**bbc, Bb in a boxcar, isoform C in Drosophila melanogaster [A0A0B4K7Y4]**

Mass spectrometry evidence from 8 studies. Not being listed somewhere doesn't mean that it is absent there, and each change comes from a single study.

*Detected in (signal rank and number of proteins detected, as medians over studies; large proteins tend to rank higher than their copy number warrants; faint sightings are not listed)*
- S2R+ cells — no. 2100 of 4200 (1 study)
- head — no. 2800 of 5300 (3 studies, 2400 to 3000)
- testis — no. 3500 of 5700 (1 study)

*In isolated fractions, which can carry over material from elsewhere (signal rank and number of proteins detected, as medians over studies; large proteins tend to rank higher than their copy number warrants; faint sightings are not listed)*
- S2 cells, lipid droplets — no. 960 of 4100 (1 study)

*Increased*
- heterozygous atg2 mutation vs mtDNA mutator alone [whole third instar Drosophila melanogaster larvae]: 1.6-fold (n=4)
- heterozygous tim14 mutation vs mtDNA mutator alone [whole third instar Drosophila melanogaster larvae]: 1.6-fold (n=4)

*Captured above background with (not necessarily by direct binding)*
- ER BirA*G3-ER vs cytosolic V5-TurboID labeling [NeutrAvidin pull-downs of biotinylated proteins from fat body of Drosophila melanogaster larvae 0 h after wing imaginal disc ablation]: 2.2-fold (n=3)